Title: Rattus norvegicus Ctps1, CTP synthase

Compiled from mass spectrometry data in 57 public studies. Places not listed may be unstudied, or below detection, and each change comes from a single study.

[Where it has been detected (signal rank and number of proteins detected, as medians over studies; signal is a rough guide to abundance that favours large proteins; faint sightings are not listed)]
- primitive heart tube [rank 440 of 7100 (1 study)]
- heart primordium [rank 460 of 7200 (1 study)]
- cardiac fibroblasts [rank 300 of 2800 (1 study)]
- astrocytes [rank 670 of 3700 (1 study)]
- bone marrow mesenchymal stromal cells [rank 1100 of 7300 (1 study)]
- cardiomyocytes [rank 830 of 4000 (3 studies, 450 to 2100)]
- RCS cells [rank 770 of 3400 (1 study)]
- INS-1E cells [rank 1100 of 6300 (2 studies)]
- INS-1 cells [rank 1000 of 5000 (1 study)]
- right atrium [rank 1300 of 5700 (1 study)]
- left atrium [rank 1300 of 5600 (1 study)]
- oligodendrocyte precursor cells [rank 1100 of 3400 (1 study)]
- PC12 cells [rank 1200 of 3700 (2 studies, 300 to 2100)]
- right ventricle [rank 1500 of 5300 (1 study)]
- testis [rank 1400 of 4400 (2 studies, 930 to 1900)]
- blood [rank 810 of 1400 (1 study)]
- thymus [rank 1400 of 3800 (1 study)]
- left ventricle [rank 1700 of 5400 (1 study)]
- cortical neurons [rank 1300 of 3300 (2 studies, 860 to 1800)]
- NR8383 cells [rank 1900 of 6000 (1 study)]
- lung [rank 2200 of 7600 (2 studies, 1400 to 3000)]
- neurointermediate lobe of pituitary [rank 2100 of 7000 (1 study)]
- skeletal muscle [rank 1600 of 3400 (1 study)]
- heart left ventricle [rank 1600 of 3400 (3 studies, 1200 to 2000)]
- cultured neuronal cells [rank 2300 of 6300 (1 study)]
- R28 cells [rank 2000 of 4200 (1 study)]
- trigeminal ganglion [rank 2200 of 4800 (1 study)]
- nucleus accumbens [rank 2400 of 5900 (2 studies, 1900 to 2900)]
- spermatids [rank 2100 of 4200 (1 study)]
- cardiomyocyte-neuron co-culture [rank 1600 of 2500 (1 study)]
- frontal cortex [rank 2500 of 5800 (2 studies, 1900 to 3100)]
- hippocampus [rank 2400 of 5200 (6 studies, 2000 to 4200)]
- spinal cord [rank 2800 of 6700 (2 studies, 2600 to 2900)]
- spermatocytes [rank 2300 of 4300 (1 study)]
- heart [rank 2400 of 4500 (6 studies, 320 to 2700)]
- prostate [rank 2300 of 3900 (1 study)]
- Sertoli cells [rank 2500 of 4400 (1 study)]
- brain [rank 3100 of 6100 (2 studies, 2500 to 3600)]
- submandibular gland [rank 2900 of 4700 (1 study)]
- liver [rank 3800 of 5900 (2 studies, 2900 to 4600)]
- kidney [rank 4900 of 7300 (3 studies, 2900 to 5300)]

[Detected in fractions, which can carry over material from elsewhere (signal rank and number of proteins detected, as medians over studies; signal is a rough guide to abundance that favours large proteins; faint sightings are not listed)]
- INS-1E cells, cytoplasm [rank 410 of 6800 (1 study)]

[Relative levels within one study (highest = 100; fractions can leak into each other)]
- testis 100, lung 58, skeletal muscle 47, kidney 20
- tumor cell spheroids 100, angiotumoroids 69, microvascular fragment spheroids 35
- fractions of INS-1E cells: cytoplasm 100, whole 25, nucleus 1, membranes 1

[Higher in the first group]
- angiotumoroid (tumor cells plus microvascular fragments) vs microvascular fragment spheroid — angiotumoroids of primary rat breast tumor cells co-cultured with adipose-derived microvascular fragments in low-attachment culture vs spheroids of rat adipose-derived microvascular fragments grown in low-attachment culture — 2× (n=4)
- 24 h after oleic acid vs before treatment — lung tissue of rats — 1.8× (n=3)

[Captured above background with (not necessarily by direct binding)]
- AKAP2 immunoprecipitation vs control IgG — anti-AKAP2 immunoprecipitations from primary rat cardiac fibroblasts — quantified only in AKAP2 IP (n=3)

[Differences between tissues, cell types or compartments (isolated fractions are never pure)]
- defect callus with scaffold vs contralateral bone, diabetic rats, 21 days — femoral bone tissue of rats — 1.5× lower (n=4)
- cytoplasm vs total lysate — Rattus norvegicus INS-1E cells — 3× higher (n=3)
- membrane fraction vs total lysate — Rattus norvegicus INS-1E cells — 27× lower (n=3)
- nucleus vs total lysate — Rattus norvegicus INS-1E cells — 22× lower (n=3)
- lung vs kidney — Rattus norvegicus — 2.5× higher (n=4)
- leg muscle vs kidney — Rattus norvegicus — 2.4× higher (n=4)
- testis vs kidney — Rattus norvegicus — 4.9× higher (n=4)

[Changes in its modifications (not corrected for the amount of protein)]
- S571 phosphorylation (B1WC02): hyperosmotic stress vs untreated — differentiated rat L6 myotubes — 2.2× lower (n=3)
- S574 phosphorylation (B1WC02): hyperosmotic stress vs untreated — differentiated rat L6 myotubes — 1.7× higher (n=3)